**Rab4b – Ras-related protein Rab-4B in Rattus norvegicus [P51146]**

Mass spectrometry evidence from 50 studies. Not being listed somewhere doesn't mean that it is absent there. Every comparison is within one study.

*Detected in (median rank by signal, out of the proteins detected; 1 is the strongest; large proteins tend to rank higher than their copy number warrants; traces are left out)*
- spinal cord — no. 660 of 5500 (4 studies, 62 to 1500)
- trigeminal ganglion — no. 1100 of 4800 (1 study)
- cerebral cortex — no. 1100 of 3900 (1 study)
- lateral septum — no. 1100 of 3800 (1 study)
- medial prefrontal cortex — no. 1300 of 4500 (1 study)
- frontal cortex — no. 1700 of 5800 (2 studies, 1400 to 1900)
- spermatids — no. 1500 of 4200 (1 study)
- hippocampus — no. 1600 of 4800 (7 studies, 740 to 2600)
- spermatocytes — no. 1500 of 4300 (1 study)
- Sertoli cells — no. 1600 of 4400 (1 study)
- neocortex — no. 1400 of 3300 (1 study)
- brain — no. 1400 of 3300 (5 studies, 1200 to 1800)
- INS-1 832/13 cells — no. 1400 of 3200 (1 study)
- medial amygdala — no. 1700 of 4500 (1 study)
- oligodendrocyte precursor cells — no. 1500 of 3400 (1 study)
- skeletal muscle — no. 1500 of 3400 (1 study)
- testis — no. 1400 of 2900 (3 studies, 1300 to 1600)
- nucleus accumbens — no. 2100 of 5900 (2 studies, 1400 to 2700)
- urine — no. 1200 of 1900 (1 study)
- spleen — no. 1500 of 2600 (1 study)
- INS-1E cells — no. 3000 of 10000 (1 study)
- cultured neuronal cells — no. 2400 of 6300 (1 study)
- NR8383 cells — no. 2400 of 6000 (1 study)
- thymus — no. 1900 of 3800 (1 study)
- lung — no. 2200 of 5100 (3 studies, 1600 to 2600)
- bone marrow mesenchymal stromal cells — no. 2900 of 7300 (1 study)
- PC12 cells — no. 2000 of 2900 (2 studies, 1200 to 2700)
- cerebellar white matter — no. 2600 of 4900 (1 study)
- cerebellum molecular layer — no. 2700 of 5100 (1 study)
- heart left ventricle — no. 2300 of 3900 (1 study)
- primitive heart tube — no. 3300 of 7100 (1 study)
- cardiomyocytes — no. 2500 of 4000 (1 study)
- glomerulus — no. 3300 of 6200 (1 study)
- heart primordium — no. 3700 of 7200 (1 study)
- left atrium — no. 3300 of 5600 (1 study)
- neurointermediate lobe of pituitary — no. 3900 of 7400 (2 studies, 3000 to 4800)
- kidney — no. 3900 of 7300 (3 studies, 2900 to 4400)
- heart — no. 3900 of 6400 (3 studies, 2200 to 4300)
- right atrium — no. 3800 of 5700 (1 study)

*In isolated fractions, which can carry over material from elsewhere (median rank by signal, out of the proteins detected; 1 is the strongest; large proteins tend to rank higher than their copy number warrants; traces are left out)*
- brain, synaptic vesicles — no. 120 of 2300 (2 studies, 37 to 210)
- L6 myoblasts, membranes — no. 940 of 6200 (1 study)
- frontal cortex, synaptosomes — no. 1500 of 6700 (1 study)
- liver, microsomes — no. 1400 of 5400 (1 study)
- INS-1E cells, membranes — no. 2400 of 9300 (1 study)

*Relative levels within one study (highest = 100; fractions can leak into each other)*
- brain 100, testis 64, spleen 38, lung 38, down to liver 13
- testis 100, skeletal muscle 98, lung 48, kidney 41
- fractions of INS-1E cells: membranes 100, whole 80, nucleus 59, cytoplasm 45

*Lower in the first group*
- membrane-enriched fraction of rat L6 myoblast cell line differentiated into myotubes; 7-day myotubes vs undifferentiated myoblasts: 1.6-fold (n=3)

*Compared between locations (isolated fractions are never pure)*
- Rattus norvegicus brain; synaptic vesicle fraction vs synaptosome fraction: 9.1-fold higher (n=3)
- Rattus norvegicus INS-1E cells; cytoplasm vs total lysate: 2.5-fold lower (n=3)
- Rattus norvegicus; liver vs brain: 7.4-fold lower (n=8, technical repeats)
- Rattus norvegicus; leg muscle vs kidney: 2.6-fold higher (n=4)
- Rattus norvegicus; testis vs kidney: 2.5-fold higher (n=4)